Proteome of cultured primary human kidney tubular epithelial cells (rows 1–418 of 9204)

Tubular epithelial cells were isolated from normal kidney tissue removed during nephrectomy for renal cell carcinoma. They were sorted for the proximal tubule water channel aquaporin-1, expanded for a few passages on collagen, and then kept in culture for 48 h without added TGF-β. These untreated cells serve as the baseline for a TGF-β fibrosis model.

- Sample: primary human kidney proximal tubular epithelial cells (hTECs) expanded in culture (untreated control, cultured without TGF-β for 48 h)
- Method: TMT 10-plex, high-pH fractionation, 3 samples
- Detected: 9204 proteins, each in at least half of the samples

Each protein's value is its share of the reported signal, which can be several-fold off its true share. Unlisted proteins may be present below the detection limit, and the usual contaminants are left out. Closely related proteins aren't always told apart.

rank	gene	protein_id	protein	amount (%)
1	MYH9	P35579	Myosin-9	1.1
2	VIM	P08670	Vimentin	0.89
3	AHNAK	Q09666	Neuroblast differentiation-associated protein AHNAK	0.75
4	FLNA	P21333	Filamin-A	0.74
5	ACTB	P60709	Actin, cytoplasmic 1	0.73
6	PLEC	Q15149	Plectin	0.68
7	ACTN4	O43707	Alpha-actinin-4	0.49
8	PKM	P14618	Pyruvate kinase PKM	0.47
9	ANXA2	P07355	Annexin A2	0.42
10	GAPDH	P04406	Glyceraldehyde-3-phosphate dehydrogenase	0.42
11	EEF2	P13639	Elongation factor 2	0.36
12	HSPA8	P11142	Heat shock cognate 71 kDa protein	0.35
13	HSP90AB1	P08238	Heat shock protein HSP 90-beta	0.35
14	HSPA5	P11021	Endoplasmic reticulum chaperone BiP	0.35
15	TLN1	Q9Y490	Talin-1	0.34
16	SPTAN1	Q13813	Spectrin alpha chain, non-erythrocytic 1	0.34
17	ENO1	P06733	Alpha-enolase	0.33
18	DYNC1H1	Q14204	Cytoplasmic dynein 1 heavy chain 1	0.33
19	TUBB4B	P68371	Tubulin beta-4B chain	0.33
20	ACTN1	P12814	Alpha-actinin-1	0.32
21	TUBA1C	F5H5D3	Tubulin alpha-1C chain	0.31
22	VCL	P18206	Vinculin	0.31
23	SPTBN1	Q01082	Spectrin beta chain, non-erythrocytic 1	0.29
24	P4HB	P07237	Protein disulfide-isomerase	0.29
25	FLNB	O75369	Filamin-B	0.29
26	FN1	P02751	Fibronectin	0.27
27	MSN	P26038	Moesin	0.27
28	CLTC	A0A087WVQ6	Clathrin heavy chain 1	0.27
29	HSP90B1	P14625	Endoplasmin	0.25
30	PGK1	P00558	Phosphoglycerate kinase 1	0.25
31	EEF1A1	P68104	Elongation factor 1-alpha 1	0.23
32	LMNA	P02545	Prelamin-A/C	0.23
33	TGM2	P21980	Protein-glutamine gamma-glutamyltransferase 2	0.23
34	IQGAP1	P46940	Ras GTPase-activating-like protein IQGAP1	0.23
35	TAGLN	Q01995	Transgelin	0.22
36	MACF1	H3BPE1	Microtubule-actin cross-linking factor 1, isoforms 1/2/3/5	0.22
37	MYOF	Q9NZM1	Myoferlin	0.21
38	LDHA	P00338	L-lactate dehydrogenase A chain	0.2
39	AKAP12	Q02952	A-kinase anchor protein 12	0.19
40	ALDOA	P04075	Fructose-bisphosphate aldolase A	0.19
41	MAP4	E7EVA0	Microtubule-associated protein	0.19
42	PRKDC	P78527	DNA-dependent protein kinase catalytic subunit	0.19
43	CALR	P27797	Calreticulin	0.19
44	ANXA6	P08133	Annexin A6	0.19
45	RRBP1	Q9P2E9	Ribosome-binding protein 1	0.18
46	TPM1	Q6ZN40	Tropomyosin 1 (Alpha), isoform CRA_f	0.18
47	MYH10	P35580	Myosin-10	0.16
48	CALD1	Q05682	Caldesmon	0.16
49	HSPD1	P10809	60 kDa heat shock protein, mitochondrial	0.16
50	LDHB	P07195	L-lactate dehydrogenase B chain	0.16
51	PDIA3	P30101	Protein disulfide-isomerase A3	0.15
52	ATP5F1A	P25705	ATP synthase F(1) complex subunit alpha, mitochondrial	0.15
53	YWHAZ	P63104	14-3-3 protein zeta/delta	0.15
54	FASN	P49327	Fatty acid synthase	0.15
55	ANXA5	P08758	Annexin A5	0.15
56	CAP1	Q01518	Adenylyl cyclase-associated protein 1	0.15
57	SERPINH1	P50454	Serpin H1	0.14
58	MYL12B	O14950	Myosin regulatory light chain 12B	0.14
59	EPRS1	P07814	Bifunctional glutamate/proline--tRNA ligase	0.14
60	CCT8	P50990	T-complex protein 1 subunit theta	0.14
61	HSPA9	P38646	Stress-70 protein, mitochondrial	0.14
62	ACLY	P53396	ATP-citrate synthase	0.14
63	WDR1	O75083	WD repeat-containing protein 1	0.14
64	PLS3	P13797	Plastin-3	0.14
65	YWHAE	P62258	14-3-3 protein epsilon	0.13
66	FLNC	Q14315	Filamin-C	0.13
67	GSTP1	P09211	Glutathione S-transferase P	0.13
68	PPIB	P23284	Peptidyl-prolyl cis-trans isomerase B	0.13
69	DPP4	P27487	Dipeptidyl peptidase 4	0.13
70	NCL	P19338	Nucleolin	0.13
71	CALM2	H0Y7A7	Calmodulin	0.13
72	SND1	Q7KZF4	Staphylococcal nuclease domain-containing protein 1	0.13
73	LRPPRC	P42704	Leucine-rich PPR motif-containing protein, mitochondrial	0.12
74	MVP	Q14764	Major vault protein	0.12
75	GPI	P06744	Glucose-6-phosphate isomerase	0.12
76	VDAC1	P21796	Non-selective voltage-gated ion channel VDAC1	0.12
77	EIF4A1	P60842	Eukaryotic initiation factor 4A-I	0.12
78	VCP	P55072	Transitional endoplasmic reticulum ATPase	0.12
79	ANPEP	P15144	Aminopeptidase N	0.12
80	KRT18	P05783	Keratin, type I cytoskeletal 18	0.12
81	MYL6	G3V1V0	Myosin light polypeptide 6	0.12
82	TPI1	P60174	Triosephosphate isomerase	0.12
83	GCN1	Q92616	Stalled ribosome sensor GCN1	0.12
84	HSP90AA1	P07900	Heat shock protein HSP 90-alpha	0.12
85	ATP5F1B	P06576	ATP synthase F(1) complex subunit beta, mitochondrial	0.12
86	PRDX1	Q06830	Peroxiredoxin-1	0.12
87	ITGB1	P05556	Integrin beta-1	0.12
88	LGALS1	P09382	Galectin-1	0.12
89	RPS3A	P61247	Small ribosomal subunit protein eS1	0.12
90	ANXA1	P04083	Annexin A1	0.12
91	PPIA	F8WE65	Peptidyl-prolyl cis-trans isomerase	0.12
92	TKT	P29401	Transketolase	0.12
93	COPA	P53621	Coatomer subunit alpha	0.11
94	UBA1	P22314	Ubiquitin-like modifier-activating enzyme 1	0.11
95	TAGLN2	P37802	Transgelin-2	0.11
96	ITGAV	P06756	Integrin alpha-V	0.11
97	MAP1B	P46821	Microtubule-associated protein 1B	0.11
98	DSP	P15924	Desmoplakin	0.11
99	CKAP4	Q07065	Cytoskeleton-associated protein 4	0.11
100	CCT5	P48643	T-complex protein 1 subunit epsilon	0.11
101	NME1-NME2	Q32Q12	Nucleoside diphosphate kinase	0.11
102	CANX	P27824	Calnexin	0.11
103	THBS1	P07996	Thrombospondin-1	0.11
104	NPM1	P06748	Nucleophosmin	0.11
105	CTSD	P07339	Cathepsin D	0.11
106	CFL1	E9PK25	Cofilin-1	0.11
107	KTN1	Q86UP2	Kinectin	0.11
108	PFN1	P07737	Profilin-1	0.11
109	PDIA4	P13667	Protein disulfide-isomerase A4	0.11
110	STIP1	P31948	Stress-induced-phosphoprotein 1	0.11
111	HSPA4	P34932	Heat shock 70 kDa protein 4	0.11
112	COL1A1	P02452	Collagen alpha-1(I) chain	0.11
113	HDLBP	Q00341	Vigilin	0.11
114	TPM4	P67936	Tropomyosin alpha-4 chain	0.1
115	RPL5	P46777	Large ribosomal subunit protein uL18	0.1
116	DST	Q03001	Dystonin	0.1
117	HNRNPM	P52272	Heterogeneous nuclear ribonucleoprotein M	0.1
118	RPS3	P23396	Small ribosomal subunit protein uS3	0.1
119	PABPC1	P11940	Polyadenylate-binding protein 1	0.099
120	EIF4G1	Q04637	Eukaryotic translation initiation factor 4 gamma 1	0.098
121	S100A6	P06703	Protein S100-A6	0.098
122	HNRNPK	P61978	Heterogeneous nuclear ribonucleoprotein K	0.097
123	AKR1B1	P15121	Aldo-keto reductase family 1 member B1	0.097
124	GDI2	P50395	Rab GDP dissociation inhibitor beta	0.097
125	CAST	P20810	Calpastatin	0.096
126	CALU	O43852	Calumenin	0.095
127	CCT3	P49368	T-complex protein 1 subunit gamma	0.094
128	ACTR3	P61158	Actin-related protein 3	0.094
129	PGAM1	P18669	Phosphoglycerate mutase 1	0.094
130	RPS27A	P62979	Ubiquitin-ribosomal protein eS31 fusion protein	0.092
131	HSPA1A	P08107	Heat shock 70 kDa protein 1A/1B	0.092
132	MYO1C	O00159	Unconventional myosin-Ic	0.092
133	ANXA4	P09525	Annexin A4	0.09
134	RACK1	P63244	Small ribosomal subunit protein RACK1	0.09
135	SOD2	P04179	Superoxide dismutase [Mn], mitochondrial	0.09
136	TALDO1	P37837	Transaldolase	0.09
137	HYOU1	Q9Y4L1	Hypoxia up-regulated protein 1	0.089
138	HADHA	P40939	Trifunctional enzyme subunit alpha, mitochondrial	0.089
139	TARS1	P26639	Threonine--tRNA ligase 1, cytoplasmic	0.089
140	COL6A3	P12111	Collagen alpha-3(VI) chain	0.087
141	ATP1A1	P05023	Sodium/potassium-transporting ATPase subunit alpha-1	0.087
142	UCHL1	P09936	Ubiquitin carboxyl-terminal hydrolase isozyme L1	0.087
143	GARS1	P41250	Glycine--tRNA ligase	0.086
144	EIF3A	Q14152	Eukaryotic translation initiation factor 3 subunit A	0.085
145	CCT2	P78371	T-complex protein 1 subunit beta	0.085
146	RPL3	P39023	Large ribosomal subunit protein uL3	0.085
147	PFKP	Q01813	ATP-dependent 6-phosphofructokinase, platelet type	0.085
148	EEF1G	P26641	Elongation factor 1-gamma	0.084
149	PDCD6IP	Q8WUM4	Programmed cell death 6-interacting protein	0.084
150	LMO7	Q8WWI1	LIM domain only protein 7	0.084
151	CCT7	Q99832	T-complex protein 1 subunit eta	0.084
152	CAPZB	B1AK88	Capping protein (Actin filament) muscle Z-line, beta, isoform CRA_d	0.084
153	HK1	P19367	Hexokinase-1	0.084
154	AARS1	P49588	Alanine--tRNA ligase, cytoplasmic	0.083
155	RPN1	P04843	Dolichyl-diphosphooligosaccharide--protein glycosyltransferase subunit 1	0.082
156	XRCC6	P12956	X-ray repair cross-complementing protein 6	0.082
157	EIF5A	P63241	Eukaryotic translation initiation factor 5A-1	0.081
158	SEPTIN9	Q9UHD8	Septin-9	0.081
159	CCT6A	P40227	T-complex protein 1 subunit zeta	0.081
160	HNRNPA1	P09651	Heterogeneous nuclear ribonucleoprotein A1	0.081
161	HNRNPU	Q00839	Heterogeneous nuclear ribonucleoprotein U	0.081
162	GLS	O94925	Glutaminase kidney isoform, mitochondrial	0.08
163	LARS1	Q9P2J5	Leucine--tRNA ligase, cytoplasmic	0.08
164	PSAP	B1AVU8	Saposin-D	0.079
165	ARF4	P18085	ADP-ribosylation factor 4	0.079
166	HNRNPA2B1	P22626	Heterogeneous nuclear ribonucleoproteins A2/B1	0.079
167	SYNCRIP	O60506	Heterogeneous nuclear ribonucleoprotein Q	0.079
168	H4C1	P62805	Histone H4	0.078
169	CAND1	Q86VP6	Cullin-associated NEDD8-dissociated protein 1	0.078
170	HNRNPC	P07910	Heterogeneous nuclear ribonucleoproteins C1/C2	0.077
171	ILF3	Q12906	Interleukin enhancer-binding factor 3	0.077
172	ATP2A2	P16615	Sarcoplasmic/endoplasmic reticulum calcium ATPase 2	0.077
173	XRCC5	P13010	X-ray repair cross-complementing protein 5	0.076
174	GOLGB1	Q14789	Golgin subfamily B member 1	0.076
175	GSN	P06396	Gelsolin	0.076
176	UBR4	Q5T4S7	E3 ubiquitin-protein ligase UBR4	0.076
177	COPB2	P35606	Coatomer subunit beta'	0.076
178	AP2B1	P63010	AP-2 complex subunit beta	0.075
179	EZR	P15311	Ezrin	0.075
180	MDH2	P40926	Malate dehydrogenase, mitochondrial	0.075
181	YARS1	P54577	Tyrosine--tRNA ligase, cytoplasmic	0.074
182	IARS1	P41252	Isoleucine--tRNA ligase, cytoplasmic	0.074
183	ARPC2	O15144	Actin-related protein 2/3 complex subunit 2	0.074
184	GOT2	P00505	Aspartate aminotransferase, mitochondrial	0.074
185	AP2A1	O95782	AP-2 complex subunit alpha-1	0.074
186	H2BC5	P58876	Histone H2B type 1-D	0.074
187	TCP1	P17987	T-complex protein 1 subunit alpha	0.074
188	PSMD2	Q13200	26S proteasome non-ATPase regulatory subunit 2	0.074
189	SSB	P05455	Lupus La protein	0.073
190	IMMT	Q16891	MICOS complex subunit MIC60	0.073
191	CAPN1	P07384	Calpain-1 catalytic subunit	0.073
192	NPEPPS	E9PLK3	Puromycin-sensitive aminopeptidase	0.073
193	FERMT2	Q96AC1	Fermitin family homolog 2	0.072
194	HUWE1	Q7Z6Z7	E3 ubiquitin-protein ligase HUWE1	0.071
195	CNN2	B4DDF4	Calponin	0.071
196	CCT4	P50991	T-complex protein 1 subunit delta	0.071
197	EEA1	Q15075	Early endosome antigen 1	0.071
198	DDX1	Q92499	ATP-dependent RNA helicase DDX1	0.07
199	CD44	P16070	CD44 antigen	0.07
200	GANAB	Q14697	Neutral alpha-glucosidase AB	0.069
201	NNMT	P40261	Nicotinamide N-methyltransferase	0.069
202	RCN1	Q15293	Reticulocalbin-1	0.068
203	VDAC2	P45880	Non-selective voltage-gated ion channel VDAC2	0.068
204	UGDH	O60701	UDP-glucose 6-dehydrogenase	0.068
205	PRDX6	P30041	Peroxiredoxin-6	0.068
206	CNDP2	Q96KP4	Cytosolic non-specific dipeptidase	0.067
207	KIF5B	P33176	Kinesin-1 heavy chain	0.067
208	MYLK	Q15746	Myosin light chain kinase, smooth muscle	0.067
209	PDIA6	Q15084	Protein disulfide-isomerase A6	0.067
210	G6PD	P11413	Glucose-6-phosphate 1-dehydrogenase	0.067
211	SNRNP200	O75643	U5 small nuclear ribonucleoprotein 200 kDa helicase	0.067
212	RPS2	P15880	Small ribosomal subunit protein uS5	0.067
213	MATR3	A8MXP9	Matrin-3	0.066
214	PYGL	P06737	Glycogen phosphorylase, liver form	0.066
215	RPL6	Q02878	Large ribosomal subunit protein eL6	0.066
216	KPNB1	Q14974	Importin subunit beta-1	0.066
217	RPS4X	P62701	Small ribosomal subunit protein eS4, X isoform	0.066
218	ACTR2	P61160	Actin-related protein 2	0.066
219	NARS1	O43776	Asparagine--tRNA ligase, cytoplasmic	0.066
220	RPL4	P36578	Large ribosomal subunit protein uL4	0.066
221	MTHFD1	P11586	C-1-tetrahydrofolate synthase, cytoplasmic	0.065
222	EIF5B	O60841	Eukaryotic translation initiation factor 5B	0.065
223	RNF213	Q63HN8	E3 ubiquitin-protein ligase RNF213	0.064
224	HSPB1	P04792	Heat shock protein beta-1	0.064
225	RARS1	P54136	Arginine--tRNA ligase, cytoplasmic	0.064
226	DHX9	Q08211	ATP-dependent RNA helicase A	0.064
227	AHCY	P23526	Adenosylhomocysteinase	0.064
228	COPG1	Q9Y678	Coatomer subunit gamma-1	0.064
229	PPA1	Q15181	Inorganic pyrophosphatase	0.064
230	PA2G4	Q9UQ80	Proliferation-associated protein 2G4	0.064
231	TUFM	P49411	Elongation factor Tu, mitochondrial	0.064
232	LRP1	Q07954	Prolow-density lipoprotein receptor-related protein 1	0.064
233	SLC25A6	P12236	ADP/ATP translocase 3	0.063
234	SQOR	Q9Y6N5	Sulfide:quinone oxidoreductase, mitochondrial	0.063
235	BCAP31	P51572	B-cell receptor-associated protein 31	0.063
236	CYB5R3	P00387	NADH-cytochrome b5 reductase 3	0.063
237	IGF2R	P11717	Cation-independent mannose-6-phosphate receptor	0.063
238	FHL2	Q14192	Four and a half LIM domains protein 2	0.062
239	FKBP10	Q96AY3	Peptidyl-prolyl cis-trans isomerase FKBP10	0.062
240	TPR	P12270	Nucleoprotein TPR	0.062
241	PLOD2	O00469	Procollagen-lysine,2-oxoglutarate 5-dioxygenase 2	0.062
242	UGP2	Q16851	UTP--glucose-1-phosphate uridylyltransferase	0.062
243	CORO1C	Q9ULV4	Coronin-1C	0.061
244	YWHAQ	P27348	14-3-3 protein theta	0.061
245	NIBAN2	Q96TA1	Protein Niban 2	0.061
246	ATIC	P31939	Bifunctional purine biosynthesis protein ATIC	0.061
247	SEC31A	D6REX3	Protein transport protein Sec31A	0.061
248	PRPF8	Q6P2Q9	Pre-mRNA-processing-splicing factor 8	0.061
249	CTSB	P07858	Cathepsin B	0.06
250	EEF1D	E9PRY8	Elongation factor 1-delta	0.06
251	AHNAK2	Q8IVF2	Protein AHNAK2	0.06
252	YWHAB	P31946	14-3-3 protein beta/alpha	0.06
253	NUDC	Q9Y266	Nuclear migration protein nudC	0.06
254	ITGB3	P05106	Integrin beta-3	0.06
255	EIF2S2	P20042	Eukaryotic translation initiation factor 2 subunit 2	0.06
256	CTNNA1	P35221	Catenin alpha-1	0.059
257	LIMA1	Q9UHB6	LIM domain and actin-binding protein 1	0.059
258	RANBP2	P49792	E3 SUMO-protein ligase RanBP2	0.059
259	RPL7	P18124	Large ribosomal subunit protein uL30	0.059
260	DARS1	P14868	Aspartate--tRNA ligase, cytoplasmic	0.058
261	HNRNPL	P14866	Heterogeneous nuclear ribonucleoprotein L	0.058
262	PGD	P52209	6-phosphogluconate dehydrogenase, decarboxylating	0.058
263	CAPN2	P17655	Calpain-2 catalytic subunit	0.058
264	FLII	Q13045	Protein flightless-1 homolog	0.058
265	COL1A2	A0A087WTA8	Collagen alpha-2(I) chain	0.058
266	PPP2R1A	P30153	Serine/threonine-protein phosphatase 2A 65 kDa regulatory subunit A alpha isoform	0.058
267	COPB1	P53618	Coatomer subunit beta	0.057
268	RPL17	J3KRX5	60S ribosomal protein L17	0.057
269	DDX17	Q92841	Probable ATP-dependent RNA helicase DDX17	0.057
270	EPB41L2	O43491	Band 4.1-like protein 2	0.056
271	DDB1	Q16531	DNA damage-binding protein 1	0.056
272	EIF3C	Q99613	Eukaryotic translation initiation factor 3 subunit C	0.056
273	TPT1	P13693	Translationally-controlled tumor protein	0.056
274	KARS1	Q15046	Lysine--tRNA ligase	0.056
275	TNS1	E9PGF5	Tensin-1	0.055
276	PSMD1	Q99460	26S proteasome non-ATPase regulatory subunit 1	0.055
277	SYNE1	Q8NF91	Nesprin-1	0.055
278	DDX3X	O00571	ATP-dependent RNA helicase DDX3X	0.055
279	NES	P48681	Nestin	0.055
280	FSCN1	Q16658	Fascin	0.055
281	VARS1	P26640	Valine--tRNA ligase	0.055
282	PGM1	P36871	Phosphoglucomutase-1	0.055
283	MYO6	Q9UM54	Unconventional myosin-VI	0.055
284	HSPH1	Q92598	Heat shock protein 105 kDa	0.055
285	RAI14	Q9P0K7	Ankycorbin	0.054
286	RPL10A	P62906	Large ribosomal subunit protein uL1	0.054
287	LTA4H	P09960	Leukotriene A-4 hydrolase	0.054
288	EHD2	Q9NZN4	EH domain-containing protein 2	0.054
289	TPM3	J3KN67	Tropomyosin alpha-3 chain	0.054
290	ARCN1	P48444	Coatomer subunit delta	0.054
291	GLUD1	P00367	Glutamate dehydrogenase 1, mitochondrial	0.054
292	PTBP1	P26599	Polypyrimidine tract-binding protein 1	0.054
293	S100A11	P31949	Protein S100-A11	0.054
294	OGDH	E9PCR7	2-oxoglutarate dehydrogenase, mitochondrial	0.054
295	SERPINB6	P35237	Serpin B6	0.054
296	TUBB3	Q13509	Tubulin beta-3 chain	0.054
297	PPP1R12A	O14974	Protein phosphatase 1 regulatory subunit 12A	0.054
298	MAP1A	E9PGC8	MAP1 light chain LC2	0.054
299	MYO1B	E9PDF6	Unconventional myosin-Ib	0.054
300	USO1	O60763	General vesicular transport factor p115	0.054
301	EIF2S1	P05198	Eukaryotic translation initiation factor 2 subunit 1	0.053
302	ANXA3	P12429	Annexin A3	0.053
303	ATP6V1A	P38606	V-type proton ATPase catalytic subunit A	0.053
304	ACADVL	P49748	Very long-chain specific acyl-CoA dehydrogenase, mitochondrial	0.053
305	SHMT2	P34897	Serine hydroxymethyltransferase, mitochondrial	0.053
306	PLCB4	Q15147	1-phosphatidylinositol 4,5-bisphosphate phosphodiesterase beta-4	0.053
307	DCTN1	Q14203	Dynactin subunit 1	0.053
308	SEPTIN7	Q16181	Septin-7	0.053
309	GFPT1	Q06210	Glutamine--fructose-6-phosphate aminotransferase [isomerizing] 1	0.053
310	USP9X	Q93008	Ubiquitin carboxyl-terminal hydrolase 9X	0.053
311	HADHB	P55084	Trifunctional enzyme subunit beta, mitochondrial	0.053
312	SFPQ	P23246	Splicing factor, proline- and glutamine-rich	0.052
313	SERBP1	Q8NC51	SERPINE1 mRNA-binding protein 1	0.052
314	PHB2	Q99623	Prohibitin-2	0.052
315	VAT1	Q99536	Synaptic vesicle membrane protein VAT-1 homolog	0.052
316	CS	O75390	Citrate synthase, mitochondrial	0.052
317	MDH1	P40925	Malate dehydrogenase, cytoplasmic	0.052
318	UBA6	A0AVT1	Ubiquitin-like modifier-activating enzyme 6	0.052
319	CKAP5	Q14008	Cytoskeleton-associated protein 5	0.051
320	RPLP2	P05387	Large ribosomal subunit protein P2	0.051
321	PSMD3	O43242	26S proteasome non-ATPase regulatory subunit 3	0.051
322	GSTO1	P78417	Glutathione S-transferase omega-1	0.051
323	SARS	Q5T5C7	Serine--tRNA ligase, cytoplasmic	0.051
324	RPS19	P39019	Small ribosomal subunit protein eS19	0.051
325	GOLGA4	Q13439	Golgin subfamily A member 4	0.051
326	SLC25A3	Q00325	Solute carrier family 25 member 3	0.051
327	TNKS1BP1	Q9C0C2	182 kDa tankyrase-1-binding protein	0.051
328	FKBP4	Q02790	Peptidyl-prolyl cis-trans isomerase FKBP4	0.051
329	P4HA2	O15460	Prolyl 4-hydroxylase subunit alpha-2	0.05
330	CAD	P27708	Multifunctional protein CAD	0.05
331	NONO	Q15233	Non-POU domain-containing octamer-binding protein	0.05
332	PLOD1	Q02809	Procollagen-lysine,2-oxoglutarate 5-dioxygenase 1	0.05
333	ESYT1	Q9BSJ8	Extended synaptotagmin-1	0.05
334	PRDX3	P30048	Thioredoxin-dependent peroxide reductase, mitochondrial	0.05
335	CTTN	Q14247	Src substrate cortactin	0.05
336	ADAR	P55265	Double-stranded RNA-specific adenosine deaminase	0.05
337	TXNDC5	Q86UY0	Protein BLOC1S5-TXNDC5	0.05
338	IPO5	O00410	Importin-5	0.05
339	ITPR3	Q14573	Inositol 1,4,5-trisphosphate-gated calcium channel ITPR3	0.05
340	NNT	Q13423	NAD(P) transhydrogenase, mitochondrial	0.05
341	PSMC1	P62191	26S proteasome regulatory subunit 4	0.05
342	PRKCSH	K7ELL7	Glucosidase 2 subunit beta	0.049
343	CAVIN1	Q6NZI2	Caveolae-associated protein 1	0.049
344	ILK	Q13418	Scaffold protein ILK	0.049
345	RTCB	Q9Y3I0	RNA-splicing ligase RtcB homolog	0.049
346	RNH1	P13489	Ribonuclease inhibitor	0.049
347	PYGB	P11216	Glycogen phosphorylase, brain form	0.049
348	QARS1	P47897	Glutamine--tRNA ligase	0.049
349	RAB7A	P51149	Ras-related protein Rab-7a	0.049
350	UTRN	P46939	Utrophin	0.049
351	RPS10	P46783	Small ribosomal subunit protein eS10	0.049
352	PAFAH1B1	P43034	Platelet-activating factor acetylhydrolase IB subunit beta	0.049
353	NUMA1	Q14980	Nuclear mitotic apparatus protein 1	0.049
354	CLIC4	Q9Y696	Chloride intracellular channel protein 4	0.048
355	CAPZA1	P52907	F-actin-capping protein subunit alpha-1	0.048
356	CUL4B	K4DI93	Cullin 4B, isoform CRA_e	0.048
357	RAB1A	P62820	Ras-related protein Rab-1A	0.048
358	RPL7A	P62424	Large ribosomal subunit protein eL8	0.048
359	RTN4	Q9NQC3	Reticulon-4	0.048
360	NAA15	Q9BXJ9	N-alpha-acetyltransferase 15, NatA auxiliary subunit	0.048
361	CAV1	Q03135	Caveolin-1	0.048
362	CSRP1	P21291	Cysteine and glycine-rich protein 1	0.048
363	EHD1	A0A024R571	EH domain-containing protein 1	0.048
364	ARPC1B	O15143	Actin-related protein 2/3 complex subunit 1B	0.048
365	CLIC1	O00299	Chloride intracellular channel protein 1	0.048
366	RPL13A	P40429	Large ribosomal subunit protein uL13	0.048
367	RPLP0	P05388	Large ribosomal subunit protein uL10	0.048
368	CNN3	Q15417	Calponin-3	0.048
369	NAMPT	P43490	Nicotinamide phosphoribosyltransferase	0.047
370	P4HA1	P13674	Prolyl 4-hydroxylase subunit alpha-1	0.047
371	HDGF	P51858	Hepatoma-derived growth factor	0.047
372	DBN1	Q16643	Drebrin	0.047
373	PSME1	Q06323	Proteasome activator complex subunit 1	0.047
374	FAP	Q12884	Prolyl endopeptidase FAP	0.047
375	CD63	F8VWK8	Tetraspanin	0.047
376	RPS15A	P62244	Small ribosomal subunit protein uS8	0.047
377	IDH1	O75874	Isocitrate dehydrogenase [NADP] cytoplasmic	0.047
378	ACTR1A	P61163	Alpha-centractin	0.047
379	TOP1	P11387	DNA topoisomerase 1	0.047
380	RBMX	P38159	RNA-binding motif protein, X chromosome	0.047
381	DDX39B	Q13838	Spliceosome RNA helicase DDX39B	0.047
382	CSE1L	P55060	Exportin-2	0.046
383	HNRNPUL2	Q1KMD3	Heterogeneous nuclear ribonucleoprotein U-like protein 2	0.046
384	MYO1E	Q12965	Unconventional myosin-Ie	0.046
385	HNRNPA3	P51991	Heterogeneous nuclear ribonucleoprotein A3	0.046
386	SCARB2	Q14108	Lysosome membrane protein 2	0.046
387	PRRC2C	Q9Y520	Protein PRRC2C	0.046
388	ALDH18A1	P54886	Delta-1-pyrroline-5-carboxylate synthase	0.046
389	STAT1	P42224	Signal transducer and activator of transcription 1-alpha/beta	0.045
390	TRIM28	Q13263	Transcription intermediary factor 1-beta	0.045
391	RPS8	P62241	Small ribosomal subunit protein eS8	0.045
392	YWHAH	Q04917	14-3-3 protein eta	0.045
393	PALLD	Q8WX93	Palladin	0.045
394	VPS13C	Q709C8	Intermembrane lipid transfer protein VPS13C	0.045
395	DDX5	J3KTA4	Probable ATP-dependent RNA helicase DDX5	0.045
396	DDX21	Q9NR30	Nucleolar RNA helicase 2	0.045
397	COTL1	Q14019	Coactosin-like protein	0.044
398	XPO1	O14980	Exportin-1	0.044
399	CSDE1	O75534	Cold shock domain-containing protein E1	0.044
400	ADH5	P11766	Alcohol dehydrogenase class-3	0.044
401	CD2AP	Q9Y5K6	CD2-associated protein	0.044
402	PDLIM5	Q96HC4	PDZ and LIM domain protein 5	0.044
403	LMAN1	P49257	Protein ERGIC-53	0.044
404	RPL23A	P62750	Large ribosomal subunit protein uL23	0.044
405	PDLIM7	Q9NR12	PDZ and LIM domain protein 7	0.044
406	MYO1D	O94832	Unconventional myosin-Id	0.044
407	WARS1	P23381	Tryptophan--tRNA ligase, cytoplasmic	0.044
408	AKR1A1	P14550	Aldo-keto reductase family 1 member A1	0.043
409	EIF3B	P55884	Eukaryotic translation initiation factor 3 subunit B	0.043
410	RPL12	P30050	Large ribosomal subunit protein uL11	0.043
411	GART	P22102	Trifunctional purine biosynthetic protein adenosine-3	0.043
412	YBX1	P67809	Y-box-binding protein 1	0.043
413	DNM2	P50570	Dynamin-2	0.043
414	PSMD13	Q9UNM6	26S proteasome non-ATPase regulatory subunit 13	0.043
415	CYFIP1	Q7L576	Cytoplasmic FMR1-interacting protein 1	0.043
416	RPS6	P62753	Small ribosomal subunit protein eS6	0.043
417	UGGT1	Q9NYU2	UDP-glucose:glycoprotein glucosyltransferase 1	0.043
418	LMNB2	J9JID7	Lamin B2, isoform CRA_a	0.043

Cytoskeletal and adhesion proteins lead the list, including non-muscle myosin-9, vimentin, AHNAK, filamin-A, plectin and actin, followed by glycolytic enzymes and chaperones. Abundant vimentin, fibronectin, transgelin and caldesmon reflect the partly mesenchymal character that primary tubular cells acquire in culture, so this is not a picture of tubules in the kidney.